== Os03g0117800 Protein-ribulosamine 3-kinase, chloroplastic, Oryza sativa [Q10SM2] ==

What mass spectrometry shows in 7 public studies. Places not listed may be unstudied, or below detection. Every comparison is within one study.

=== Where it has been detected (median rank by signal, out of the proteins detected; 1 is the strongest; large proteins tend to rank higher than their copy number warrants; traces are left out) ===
- leaf — no. 1100 of 6200 (5 studies, 580 to 3600)
- leaf (Oryza sativa with Magnaporthe oryzae) — no. 730 of 2300 (1 study)
- shoot — no. 2600 of 4300 (1 study)
- shoot (Oryza sativa with Rhizoctonia solani) — no. 2700 of 4300 (1 study)
- seedling — no. 2700 of 4200 (1 study)